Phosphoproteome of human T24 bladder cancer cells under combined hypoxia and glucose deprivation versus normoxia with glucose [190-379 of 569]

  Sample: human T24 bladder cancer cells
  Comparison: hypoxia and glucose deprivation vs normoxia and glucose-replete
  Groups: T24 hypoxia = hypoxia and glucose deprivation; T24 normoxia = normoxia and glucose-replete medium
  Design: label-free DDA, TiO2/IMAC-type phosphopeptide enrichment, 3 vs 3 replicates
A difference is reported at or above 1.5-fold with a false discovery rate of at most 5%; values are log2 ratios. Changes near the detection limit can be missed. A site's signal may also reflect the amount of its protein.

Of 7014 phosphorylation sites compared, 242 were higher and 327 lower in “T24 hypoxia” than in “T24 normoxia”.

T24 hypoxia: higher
Mitoguardin 2 (MIGA2 S224) [Q7L4E1]: +1.6, 2/2 agree, q=0.03; Transitional endoplasmic reticulum ATPase (VCP S702) [P55072]: +1.6, 3/3 agree, q=0.008; Rho GTPase-activating protein 12 (ARHGAP12 S176) [Q8IWW6]: +1.5, 3/3 agree, q=0.05; Small glutamine-rich tetratricopeptide repeat-containing protein beta (SGTB S295) [Q96EQ0]: +1.5, 3/3 agree, q=0.04; B-cell lymphoma/leukemia 10 (BCL10 S134) [O95999]: +1.5, 3/3 agree, q=0.01; Mitochondrial outer membrane protein SLC25A46 (SLC25A46 S34) [Q96AG3]: +1.5, 3/3 agree, q=0.03; Spermatogenesis-defective protein 39 homolog (VIPAS39 S121) [Q9H9C1]: +1.5, 3/3 agree, q=0.01; ATP-dependent RNA helicase DDX54 (DDX54 S644) [Q8TDD1]: +1.5, 2/2 agree, q=0.03; CD2-associated protein (CD2AP S458) [Q9Y5K6]: +1.5, 3/3 agree, q=0.02; Vimentin (VIM S47) [P08670]: +1.5, 3/3 agree, q=0.03; Oxysterol-binding protein 1 (OSBP S240) [P22059]: +1.5, 3/3 agree, q=0.01; Nesprin-2 (SYNE2 S2781) [Q8WXH0]: +1.5, 3/3 agree, q=0.02; Microtubule-associated protein 1B (MAP1B S1852) [P46821]: +1.5, 2/2 agree, q=0.03; Palmitoyltransferase ZDHHC5 (ZDHHC5 T348) [Q9C0B5]: +1.5, 3/3 agree, q=0.01; RRP15-like protein (RRP15 S11) [Q9Y3B9]: +1.4, 3/3 agree, q=0.009; SRSF protein kinase 1 (SRPK1 S309) [Q96SB4]: +1.4, 3/3 agree, q=0.03.
RAC-gamma serine/threonine-protein kinase (AKT3 S34) [Q9Y243]: +1.4, 3/3 agree, q=0.03; WASH complex subunit 2A (WASHC2A/WASHC2C S478) [Q641Q2]: +1.4, 3/3 agree, q=0.04; Sodium bicarbonate cotransporter 3 (SLC4A7 S242) [Q9Y6M7]: +1.4, 3/3 agree, q=0.04; Phosphatidylinositol 4-kinase alpha (PI4KA S230) [P42356]: +1.4, 3/3 agree, q=0.04; Cyclin-dependent kinase 17 (CDK17 S92) [Q00537]: +1.4, 3/3 agree, q=0.05; LIM domain-containing protein 1 (LIMD1 S316) [Q9UGP4]: +1.4, 3/3 agree, q=0.03; Vimentin (VIM S438) [P08670]: +1.4, 3/3 agree, q=0.03; Zinc finger CCCH domain-containing protein 11A (ZC3H11A S108) [O75152]: +1.4, 3/3 agree, q=0.02; Sodium-dependent phosphate transporter 1 (SLC20A1 S265) [Q8WUM9]: +1.4, 3/3 agree, q=0.01; Insulin receptor substrate 2 (IRS2 S391) [Q9Y4H2]: +1.4, 3/3 agree, q=0.01; Serine/arginine-rich splicing factor 11 (SRSF11 S434) [Q05519]: +1.4, 2/2 agree, q=0.04; Syntaxin-12 (STX12 S139) [Q86Y82]: +1.4, 3/3 agree, q=0.03; Arginine/serine-rich coiled-coil protein 2 (RSRC2 S30) [Q7L4I2]: +1.4, 3/3 agree, q=0.02; Unconventional myosin-XVIIIa (MYO18A S102) [Q92614]: +1.4, 3/3 agree, q=0.05; Erbin (ERBIN S1286) [Q96RT1]: +1.4, 3/3 agree, q=0.04; Pinin (PNN S413) [Q9H307]: +1.3, 3/3 agree, q=0.01.
Protein scribble homolog (SCRIB S1309) [Q14160]: +1.3, 3/3 agree, q=0.01; General transcription factor IIF subunit 1 (GTF2F1 T389) [P35269]: +1.3, 3/3 agree, q=0.01; Oxysterol-binding protein 1 (OSBP S379) [P22059]: +1.3, 3/3 agree, q=0.04; Vimentin (VIM S29) [P08670]: +1.3, 3/3 agree, q=0.02; Membrane-bound glycerophospholipid O-acyltransferase 2 (MBOAT2 T474) [Q6ZWT7]: +1.3, 3/3 agree, q=0.04; Ribosomal RNA processing protein 1 homolog B (RRP1B S245) [Q14684]: +1.3, 3/3 agree, q=0.02; Intersectin-2 (ITSN2 S884) [Q9NZM3]: +1.3, 3/3 agree, q=0.02; Programmed cell death 1 ligand 1 (CD274 S283) [Q9NZQ7]: +1.3, 3/3 agree, q=0.03; AP-1 complex-associated regulatory protein (AP1AR T228) [Q63HQ0]: +1.3, 3/3 agree, q=0.03; Bcl-2-like protein 13 (BCL2L13 S426) [Q9BXK5]: +1.3, 3/3 agree, q=0.05; Centrosomal protein of 170 kDa (CEP170 T1055) [Q5SW79]: +1.3, 3/3 agree, q=0.02; Centrosomal protein of 170 kDa (CEP170 T1058) [Q5SW79]: +1.3, 3/3 agree, q=0.02; WD repeat-containing protein 44 (WDR44 S561) [Q5JSH3]: +1.3, 3/3 agree, q=0.02; pre-rRNA 2'-O-ribose RNA methyltransferase FTSJ3 (FTSJ3 S599) [Q8IY81]: +1.3, 3/3 agree, q=0.01; Protein numb homolog (NUMB S634) [P49757]: +1.3, 3/3 agree, q=0.03; Nuclear factor interleukin-3-regulated protein (NFIL3 S301) [Q16649]: +1.3, 3/3 agree, q=0.05.
ADP-ribosylation factor-like protein 6-interacting protein 4 (ARL6IP4 S148) [Q66PJ3]: +1.3, 3/3 agree, q=0.03; NGFI-A-binding protein 2 (NAB2 S171) [Q15742]: +1.3, 3/3 agree, q=0.02; G protein-regulated inducer of neurite outgrowth 1 (GPRIN1 S895) [Q7Z2K8]: +1.2, 3/3 agree, q=0.02; Afadin (AFDN S1799) [P55196]: +1.2, 3/3 agree, q=0.02; Zinc finger CCCH domain-containing protein 14 (ZC3H14 T405) [Q6PJT7]: +1.2, 3/3 agree, q=0.05; DNA excision repair protein ERCC-6-like (ERCC6L S820) [Q2NKX8]: +1.2, 3/3 agree, q=0.02; MAP7 domain-containing protein 1 (MAP7D1 T97) [Q3KQU3]: +1.2, 3/3 agree, q=0.03; WAS/WASL-interacting protein family member 2 (WIPF2 S235) [Q8TF74]: +1.2, 3/3 agree, q=0.01; Sodium bicarbonate cotransporter 3 (SLC4A7 S1176) [Q9Y6M7]: +1.2, 3/3 agree, q=0.02; Serine/threonine-protein phosphatase PP1-beta catalytic subunit (PPP1CB T316) [P62140]: +1.2, 3/3 agree, q=0.02; Serine/arginine repetitive matrix protein 1 (SRRM1 S769) [Q8IYB3]: +1.2, 3/3 agree, q=0.02; Tight junction protein 2 (TJP2 S702) [Q9UDY2]: +1.2, 3/3 agree, q=0.02; Ras-related protein Rab-18 (RAB18 S144) [Q9NP72]: +1.2, 3/3 agree, q=0.02; Rabenosyn-5 (RBSN S548) [Q9H1K0]: +1.2, 3/3 agree, q=0.02; Splicing factor 3B subunit 2 (SF3B2 S307) [Q13435]: +1.1, 3/3 agree, q=0.01; H/ACA ribonucleoprotein complex subunit DKC1 (DKC1 S494) [O60832]: +1.1, 3/3 agree, q=0.02.
Tumor necrosis factor receptor superfamily member 10D (TNFRSF10D S263) [Q9UBN6]: +1.1, 3/3 agree, q=0.03; Stromal interaction molecule 1 (STIM1 S512) [Q13586]: +1.1, 3/3 agree, q=0.02; Protein transport protein Sec16A (SEC16A S2083) [O15027]: +1.1, 3/3 agree, q=0.02; 60S ribosomal export protein NMD3 (NMD3 S468) [Q96D46]: +1.1, 3/3 agree, q=0.02; Protein transport protein Sec16A (SEC16A S2271) [O15027]: +1.1, 3/3 agree, q=0.04; Ribosomal protein S6 kinase alpha-4 (RPS6KA4 T687) [O75676]: +1.1, 3/3 agree, q=0.05; Bcl-2-associated transcription factor 1 (BCLAF1 T402) [Q9NYF8]: +1.1, 3/3 agree, q=0.02; Zinc finger CCCH domain-containing protein 13 (ZC3H13 S325) [Q5T200]: +1.1, 3/3 agree, q=0.03; Neuroblast differentiation-associated protein AHNAK (AHNAK S5752) [Q09666]: +1.1, 3/3 agree, q=0.02; Telomerase Cajal body protein 1 (WRAP53 S54) [Q9BUR4]: +1.1, 3/3 agree, q=0.04; ERBB receptor feedback inhibitor 1 (ERRFI1 S251) [Q9UJM3]: +1.1, 3/3 agree, q=0.03; Cell division cycle protein 23 homolog (CDC23 S588) [Q9UJX2]: +1.1, 3/3 agree, q=0.05; Retinoblastoma-binding protein 5 (RBBP5 S350) [Q15291]: +1.1, 3/3 agree, q=0.04; General transcription factor IIF subunit 1 (GTF2F1 T446) [P35269]: +1.0, 3/3 agree, q=0.03; Serine/arginine-rich splicing factor 2 (SRSF2 S220) [Q01130]: +1.0, 3/3 agree, q=0.03; Sodium-dependent phosphate transporter 2 (SLC20A2 S256) [Q08357]: +1.0, 3/3 agree, q=0.02.
Protein eva-1 homolog A (EVA1A S114) [Q9H8M9]: +1.0, 3/3 agree, q=0.03; DNA-dependent protein kinase catalytic subunit (PRKDC S4026) [P78527]: +1.0, 3/3 agree, q=0.04; FERM domain-containing protein 6 (FRMD6 S542) [Q96NE9]: +1.0, 3/3 agree, q=0.03; GTPase-activating protein and VPS9 domain-containing protein 1 (GAPVD1 S902) [Q14C86]: +1.0, 3/3 agree, q=0.04; Formin-like protein 2 (FMNL2 S678) [Q96PY5]: +1.0, 2/2 agree, q=0.05; Serine/arginine repetitive matrix protein 1 (SRRM1 S775) [Q8IYB3]: +1.0, 3/3 agree, q=0.03; Glycogen synthase kinase-3 beta (GSK3B S9) [P49841]: +1.0, 3/3 agree, q=0.05; Apoptotic chromatin condensation inducer in the nucleus (ACIN1 S482) [Q9UKV3]: +1.0, 3/3 agree, q=0.04; F-BAR domain only protein 2 (FCHO2 S403) [Q0JRZ9]: +1.0, 3/3 agree, q=0.03; Arginine/serine-rich coiled-coil protein 2 (RSRC2 S4) [Q7L4I2]: +1.0, 3/3 agree, q=0.04; Pleckstrin homology-like domain family B member 1 (PHLDB1 S470) [Q86UU1]: +1.0, 3/3 agree, q=0.03; Microtubule-associated protein 1S (MAP1S S731) [Q66K74]: +1.0, 2/2 agree, q=0.04; Arf-GAP with SH3 domain, ANK repeat and PH domain-containing protein 1 (ASAP1 S839) [Q9ULH1]: +1.0, 3/3 agree, q=0.03; ATP-citrate synthase (ACLY S455) [P53396]: +1.0, 3/3 agree, q=0.02; LIM domain only protein 7 (LMO7 S1423) [Q8WWI1]: +1.0, 3/3 agree, q=0.03.

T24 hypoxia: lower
Forkhead box protein K2 (FOXK2 S428) [Q01167]: -1.6, 3/3 agree, q=0.03; Signal-induced proliferation-associated 1-like protein 1 (SIPA1L1 S1565) [O43166]: -1.6, 3/3 agree, q=0.04; Lipolysis-stimulated lipoprotein receptor (LSR S467) [Q86X29]: -1.6, 3/3 agree, q=0.02; Rap guanine nucleotide exchange factor 2 (RAPGEF2 S960) [Q9Y4G8]: -1.5, 2/2 agree, q=0.02; Catenin delta-1 (CTNND1 T916) [O60716]: -1.5, 3/3 agree, q=0.04; Protein scribble homolog (SCRIB S1348) [Q14160]: -1.5, 2/2 agree, q=0.03; Rho GTPase-activating protein 29 (ARHGAP29 S1144) [Q52LW3]: -1.5, 2/2 agree, q=0.03; Phosphatidylinositol-3,5-bisphosphate 3-phosphatase MTMR6 (MTMR6 S561) [Q9Y217]: -1.5, 3/3 agree, q=0.01; Serine/threonine-protein kinase 10 (STK10 S13) [O94804]: -1.5, 3/3 agree, q=0.02; Eukaryotic translation initiation factor 4 gamma 1 (EIF4G1 S1147) [Q04637]: -1.5, 3/3 agree, q=0.04; ETS domain-containing transcription factor ERF (ERF T526) [P50548]: -1.5, 3/3 agree, q=0.01; Protein Niban 2 (NIBAN2 S681) [Q96TA1]: -1.5, 3/3 agree, q=0.02; Protein Niban 2 (NIBAN2 S665) [Q96TA1]: -1.5, 3/3 agree, q=0.02; SRSF protein kinase 2 (SRPK2 S494) [P78362]: -1.5, 2/2 agree, q=0.02; Cytospin-A (SPECC1L S868) [Q69YQ0]: -1.5, 3/3 agree, q=0.02.
Enhancer of mRNA-decapping protein 3 (EDC3 S131) [Q96F86]: -1.5, 2/2 agree, q=0.02; Leucine-rich repeat and calponin homology domain-containing protein 4 (LRCH4 S25) [O75427]: -1.5, 3/3 agree, q=0.03; Eukaryotic translation initiation factor 4E-binding protein 1 (EIF4EBP1 T37) [Q13541]: -1.5, 3/3 agree, q=0.03; Myosin phosphatase Rho-interacting protein (MPRIP S619) [Q6WCQ1]: -1.5, 3/3 agree, q=0.03; Ataxin-2-like protein (ATXN2L S680) [Q8WWM7]: -1.5, 2/2 agree, q=0.05; ATPase MORC2 (MORC2 S739) [Q9Y6X9]: -1.5, 3/3 agree, q=0.02; DNA-dependent protein kinase catalytic subunit (PRKDC T2638) [P78527]: -1.5, 3/3 agree, q=0.01; Kinesin light chain 1 (KLC1 S460) [Q07866]: -1.5, 3/3 agree, q=0.04; DnaJ homolog subfamily C member 2 (DNAJC2 S47) [Q99543]: -1.5, 2/2 agree, q=0.02; MICAL-like protein 1 (MICALL1 S447) [Q8N3F8]: -1.5, 2/2 agree, q=0.04; Myristoylated alanine-rich C-kinase substrate (MARCKS S145) [P29966]: -1.5, 3/3 agree, q=0.02; KN motif and ankyrin repeat domain-containing protein 2 (KANK2 T14) [Q63ZY3]: -1.4, 3/3 agree, q=0.04; Protein Niban 2 (NIBAN2 S696) [Q96TA1]: -1.4, 3/3 agree, q=0.02; Nephrocystin-3 (NPHP3 S44) [Q7Z494]: -1.4, 2/2 agree, q=0.02; 182 kDa tankyrase-1-binding protein (TNKS1BP1 S691) [Q9C0C2]: -1.4, 3/3 agree, q=0.01.
Protein PAT1 homolog 1 (PATL1 S184) [Q86TB9]: -1.4, 2/2 agree, q=0.03; Nuclear cap-binding protein subunit 1 (NCBP1 S22) [Q09161]: -1.4, 3/3 agree, q=0.02; Eukaryotic elongation factor 2 kinase (EEF2K S470) [O00418]: -1.4, 2/2 agree, q=0.04; Disintegrin and metalloproteinase domain-containing protein 9 (ADAM9 T761) [Q13443]: -1.4, 3/3 agree, q=0.03; FMR1-interacting protein NUFIP2 (NUFIP2 S629) [Q7Z417]: -1.4, 3/3 agree, q=0.02; Transmembrane protein 132A (TMEM132A S529) [Q24JP5]: -1.4, 3/3 agree, q=0.03; SLAIN motif-containing protein 2 (SLAIN2 S391) [Q9P270]: -1.4, 3/3 agree, q=0.04; Zyxin (ZYX S344) [Q15942]: -1.4, 3/3 agree, q=0.02; Filamin-A (FLNA S1084) [P21333]: -1.4, 3/3 agree, q=0.04; Receptor tyrosine-protein kinase erbB-2 (ERBB2 T1166) [P04626]: -1.4, 3/3 agree, q=0.009; FYVE, RhoGEF and PH domain-containing protein 1 (FGD1 S82) [P98174]: -1.4, 2/2 agree, q=0.02; Retinoblastoma-associated protein (RB1 T353) [P06400]: -1.4, 2/2 agree, q=0.04; Paxillin (PXN S106) [P49023]: -1.4, 3/3 agree, q=0.02; Protein phosphatase Slingshot homolog 3 (SSH3 S37) [Q8TE77]: -1.4, 3/3 agree, q=0.03; Protocadherin-1 (PCDH1 S962) [Q08174]: -1.4, 3/3 agree, q=0.04.
STE20/SPS1-related proline-alanine-rich protein kinase (STK39 S371) [Q9UEW8]: -1.4, 3/3 agree, q=0.03; Semaphorin-4B (SEMA4B S830) [Q9NPR2]: -1.4, 3/3 agree, q=0.02; Protein Niban 2 (NIBAN2 S692) [Q96TA1]: -1.4, 3/3 agree, q=0.04; Src substrate cortactin (CTTN S405) [Q14247]: -1.4, 3/3 agree, q=0.004; Microtubule-associated protein 4 (MAP4 S636) [P27816]: -1.4, 3/3 agree, q=0.05; Liprin-beta-1 (PPFIBP1 S999) [Q86W92]: -1.4, 3/3 agree, q=0.05; SLIT-ROBO Rho GTPase-activating protein 2 (SRGAP2 S990) [O75044]: -1.4, 3/3 agree, q=0.02; Neutral amino acid transporter A (SLC1A4 S507) [P43007]: -1.3, 3/3 agree, q=0.01; KN motif and ankyrin repeat domain-containing protein 2 (KANK2 T176) [Q63ZY3]: -1.3, 3/3 agree, q=0.04; Serine/threonine-protein kinase PAK 4 (PAK4 T207) [O96013]: -1.3, 3/3 agree, q=0.02; Stathmin (STMN1 S38) [P16949]: -1.3, 3/3 agree, q=0.02; Autophagy-related protein 2 homolog B (ATG2B S886) [Q96BY7]: -1.3, 3/3 agree, q=0.02; Cyclin-L2 (CCNL2 S330) [Q96S94]: -1.3, 3/3 agree, q=0.03; Serine/threonine-protein kinase 10 (STK10 T952) [O94804]: -1.3, 2/2 agree, q=0.02; Emerin (EMD S171) [P50402]: -1.3, 3/3 agree, q=0.03.
Adhesion G-protein coupled receptor G6 (ADGRG6 S1199) [Q86SQ4]: -1.3, 3/3 agree, q=0.03; RelA-associated inhibitor (PPP1R13L S134) [Q8WUF5]: -1.3, 3/3 agree, q=0.03; EH domain-binding protein 1-like protein 1 (EHBP1L1 S285) [Q8N3D4]: -1.3, 3/3 agree, q=0.02; STE20/SPS1-related proline-alanine-rich protein kinase (STK39 T354) [Q9UEW8]: -1.3, 3/3 agree, q=0.01; Protein MTSS 2 (MTSS2 S579) [Q765P7]: -1.3, 2/2 agree, q=0.03; 182 kDa tankyrase-1-binding protein (TNKS1BP1 S1385) [Q9C0C2]: -1.3, 3/3 agree, q=0.02; Ephrin type-A receptor 2 (EPHA2 S901) [P29317]: -1.3, 3/3 agree, q=0.007; PALM2-AKAP2 fusion protein (PALM2AKAP2 S979) [Q9Y2D5]: -1.3, 3/3 agree, q=0.02; GRB2-associated-binding protein 1 (GAB1 S551) [Q13480]: -1.3, 2/2 agree, q=0.03; CTTNBP2 N-terminal-like protein (CTTNBP2NL S488) [Q9P2B4]: -1.3, 3/3 agree, q=0.02; GRB10-interacting GYF protein 2 (GIGYF2 S26) [Q6Y7W6]: -1.3, 3/3 agree, q=0.02; Probable E3 ubiquitin-protein ligase IRF2BPL (IRF2BPL S215) [Q9H1B7]: -1.3, 3/3 agree, q=0.01; Eukaryotic translation initiation factor 4B (EIF4B S425) [P23588]: -1.3, 2/2 agree, q=0.04; NHS-like protein 3 (NHSL3 S929) [Q9P206]: -1.3, 3/3 agree, q=0.02; Targeting protein for Xklp2 (TPX2 S738) [Q9ULW0]: -1.3, 3/3 agree, q=0.02.
WW domain-containing adapter protein with coiled-coil (WAC S96) [Q9BTA9]: -1.3, 3/3 agree, q=0.03; Ras and Rab interactor 2 (RIN2 S486) [Q8WYP3]: -1.3, 2/2 agree, q=0.02; WD repeat-containing protein 44 (WDR44 S96) [Q5JSH3]: -1.3, 3/3 agree, q=0.02; Protein phosphatase Slingshot homolog 1 (SSH1 S576) [Q8WYL5]: -1.3, 3/3 agree, q=0.04; Translocating chain-associated membrane protein 1 (TRAM1 S365) [Q15629]: -1.3, 3/3 agree, q=0.03; Rho GTPase-activating protein 29 (ARHGAP29 S949) [Q52LW3]: -1.3, 2/2 agree, q=0.03; Reticulon-4 (RTN4 S7) [Q9NQC3]: -1.3, 3/3 agree, q=0.04; Striatin-interacting protein 1 (STRIP1 S59) [Q5VSL9]: -1.3, 3/3 agree, q=0.02; Multiple PDZ domain protein (MPDZ S230) [O75970]: -1.3, 3/3 agree, q=0.04; Neurofibromin (NF1 S2597) [P21359]: -1.3, 2/2 agree, q=0.05; Rho guanine nucleotide exchange factor 11 (ARHGEF11 S556) [O15085]: -1.2, 3/3 agree, q=0.02; Claudin-11 (CLDN11 S198) [O75508]: -1.2, 3/3 agree, q=0.01; E3 SUMO-protein ligase CBX4 (CBX4 S415) [O00257]: -1.2, 2/2 agree, q=0.03; Volume-regulated anion channel subunit LRRC8A (LRRC8A S217) [Q8IWT6]: -1.2, 3/3 agree, q=0.03; ATPase family AAA domain-containing protein 2 (ATAD2 S1200) [Q6PL18]: -1.2, 3/3 agree, q=0.03.
Transforming growth factor beta-1-induced transcript 1 protein (TGFB1I1 S192) [O43294]: -1.2, 3/3 agree, q=0.05; C-myc promoter-binding protein (DENND4A S731) [Q7Z401]: -1.2, 2/2 agree, q=0.03; Retinoblastoma-like protein 2 (RBL2 S662) [Q08999]: -1.2, 2/2 agree, q=0.04; Band 4.1-like protein 2 (EPB41L2 S614) [O43491]: -1.2, 3/3 agree, q=0.01; Mitogen-activated protein kinase kinase kinase 11 (MAP3K11 S524) [Q16584]: -1.2, 3/3 agree, q=0.02.